== Mus musculus Tumor-associated calcium signal transducer 2 (Tacstd2) ==

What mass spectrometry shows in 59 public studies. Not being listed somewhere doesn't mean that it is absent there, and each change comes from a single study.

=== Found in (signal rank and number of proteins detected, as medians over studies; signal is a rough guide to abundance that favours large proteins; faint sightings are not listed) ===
  cornea — rank 220 of 880 (1 study)
  cornea (Mus musculus with Homo sapiens) — rank 210 of 830 (1 study)
  paw skin — rank 1400 of 6900 (2 studies, 1300 to 1400)
  EpH4 cells — rank 1000 of 1800 (1 study)
  small cell lung cancer cells — rank 1800 of 5700 (1 study)
  mIMCD-3 cells — rank 1900 of 5100 (2 studies, 1100 to 2600)
  kidney medullary cells — rank 1800 of 4200 (1 study)
  lung — rank 2200 of 6000 (16 studies, middle half 1600 to 3900)
  back skin dermis — rank 1200 of 1900 (1 study)
  skin — rank 1600 of 2700 (3 studies, 1200 to 1800)
  lung tumor — rank 2300 of 5500 (1 study)
  back skin — rank 1800 of 3600 (1 study)
  podocytes — rank 2600 of 7400 (1 study)
  ear dermis — rank 1400 of 2000 (1 study)
  forepaw — rank 2000 of 3500 (1 study)
  blastocyst — rank 2200 of 4300 (2 studies, 1900 to 2600)
  kidney tubules — rank 2800 of 6100 (2 studies, 2300 to 3300)
  kidney — rank 2800 of 5800 (18 studies, middle half 2100 to 3200)
  colon epithelial cells — rank 2500 of 4700 (1 study)
  stomach — rank 3300 of 7700 (3 studies, 3200 to 4800)
  alveolar type 2 cells — rank 2500 of 3700 (1 study)
  glomerulus — rank 2800 of 4200 (1 study)
  LM3 cells — rank 3300 of 5800 (1 study)
  pancreatic cancer organoids — rank 3300 of 5100 (1 study)
  large intestine — rank 4800 of 7300 (1 study)
  liver — rank 6800 of 11000 (1 study)

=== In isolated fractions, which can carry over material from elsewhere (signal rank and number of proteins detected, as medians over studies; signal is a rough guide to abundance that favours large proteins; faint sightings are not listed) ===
  TKE2 cells, extracellular vesicles — rank 72 of 1200 (1 study)
  lung, extracellular vesicles — rank 320 of 2600 (1 study)
  kidney, nuclear extract — rank 1400 of 7200 (1 study)
  lung, nuclear extract — rank 1700 of 7400 (1 study)

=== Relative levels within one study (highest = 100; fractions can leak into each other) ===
  lung 100, kidney 16
  kidney 100, liver 35, brain 19
  paw skin 100
  fractions of 4T1 cells: motile vesicles 100, small extracellular vesicles 18, blebbisomes 14, 2800 g pellet 9, down to large extracellular vesicles 8

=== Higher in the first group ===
  blastocyst vs full-grown oocyte [blastocysts from C57BL/6J female x PWK/PhJ male mice, cultured in vitro from 8-cell embryos vs full-grown oocytes of C57BL/6J female mice]: quantified only in Blastocyst (n=2)
  sepsis-associated acute kidney injury vs sepsis without kidney injury, both 24 h after LPS [kidney of adult male C57BL/6 mice]: 1.8-fold (n=6)
  ischemia-reperfusion injury vs sham, both on control diet [kidney of male mice]: 1.7-fold (n=3)
  ischemia-reperfusion injury vs sham, both on methionine-deprived diet [kidney of male mice]: 1.5-fold (n=3)
  anti-THSD7A IgG vs control IgG, in wild-type mice [isolated glomeruli of mice]: 1.9-fold (n=7)

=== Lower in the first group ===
  ZNG1 mutant vs wild type, both with Beng50 [cultured mouse cells with mutant ZNG1 vs cultured mouse cells with wild-type ZNG1]: 2.6-fold (n=4)
  imiquimod with vehicle gel vs vehicle gel only [back skin of adult mice]: 2-fold (n=6)
  Pax6+/- mutant vs Pax6+/+ control, basal tears [tears of adult female mice]: 1.9-fold (n=5)

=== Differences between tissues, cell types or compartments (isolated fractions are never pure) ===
  MoVes vs small EVs [extracellular vesicles from mouse 4T1 breast cancer cells]: 6-fold higher (n=3)
  MoVes vs large EVs [extracellular vesicles from mouse 4T1 breast cancer cells]: 9.9-fold higher (n=3)
  kidney vs brain [Mus musculus]: 5.3-fold higher (n=2)
  kidney vs liver, ZT4 [Mus musculus nuclear extract]: quantified only in Kidney ZT4 (n=3)
  kidney vs liver, ZT7 [Mus musculus nuclear extract]: quantified only in Kidney ZT7 (n=3)
  kidney vs liver, ZT10 [Mus musculus nuclear extract]: quantified only in Kidney ZT10 (n=3)
  lung vs kidney [Mus musculus]: 5.1-fold higher (n=3)
  lung vs liver, ZT7 [Mus musculus nuclear extract]: quantified only in Lung ZT7 (n=3)
  lung vs liver, ZT10 [Mus musculus nuclear extract]: quantified only in Lung ZT10 (n=3)